**LOC100191362 (Reticulon-like protein) in Zea mays**

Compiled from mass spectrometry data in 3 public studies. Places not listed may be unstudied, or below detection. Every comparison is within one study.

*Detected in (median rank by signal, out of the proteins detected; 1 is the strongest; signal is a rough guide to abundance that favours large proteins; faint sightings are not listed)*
- root	no. 660 of 1000 (3 studies, 530 to 1400)

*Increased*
- low nitrogen (10% N) vs high nitrogen (100% N) — roots of popcorn inbred line P2 (high nitrogen use efficiency) at V6 stage — 1.9x (n=3)
- low nitrogen (10% N) vs high nitrogen (100% N) — roots of popcorn inbred line L80 (low nitrogen use efficiency) at V6 stage — 2.3x (n=3)